== PC4 and SFRS1-interacting protein (PSIP1) in Macaca mulatta ==

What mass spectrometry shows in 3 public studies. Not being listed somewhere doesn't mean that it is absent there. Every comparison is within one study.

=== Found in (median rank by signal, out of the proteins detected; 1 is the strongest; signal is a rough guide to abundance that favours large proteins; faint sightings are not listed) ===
* fallopian tube  rank 280 of 6400 (1 study)
* cecum  rank 550 of 6500 (1 study)
* ileocecum  rank 500 of 5300 (1 study)
* thymus  rank 730 of 6800 (1 study)
* pituitary gland  rank 850 of 7200 (1 study)
* spleen  rank 970 of 6400 (1 study)
* kidney  rank 1100 of 5900 (1 study)
* uterus  rank 1000 of 4800 (1 study)
* ovary  rank 1000 of 4400 (1 study)
* supramarginal gyrus  rank 1200 of 6200 (1 study)
* superior temporal gyrus  rank 1300 of 6000 (1 study)
* femoral vein  rank 950 of 3300 (1 study)
* adrenal gland  rank 1500 of 7100 (1 study)
* skin of back  rank 1400 of 5300 (1 study)
* frontal pole  rank 1500 of 6000 (1 study)
* facial skin  rank 1200 of 3400 (1 study)
* carotid artery  rank 1400 of 4500 (1 study)
* dorsolateral prefrontal cortex  rank 720 of 1100 (1 study)
* primary visual cortex  rank 780 of 1200 (1 study)
* thyroid gland  rank 1600 of 5000 (1 study)
* hippocampus  rank 2000 of 5800 (1 study)
* duodenum  rank 2000 of 5900 (1 study)
* stomach  rank 2200 of 6600 (1 study)
* lung  rank 2100 of 6200 (1 study)
* femoral artery  rank 1600 of 3500 (1 study)
* hypothalamus  rank 2200 of 6100 (1 study)
* aortic arch  rank 2000 of 4800 (1 study)
* pancreas  rank 2400 of 5300 (1 study)

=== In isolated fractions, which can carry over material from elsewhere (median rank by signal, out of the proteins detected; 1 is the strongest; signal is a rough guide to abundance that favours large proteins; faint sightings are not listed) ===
* prefrontal cortex, heat-stable fraction  rank 78 of 1200 (1 study)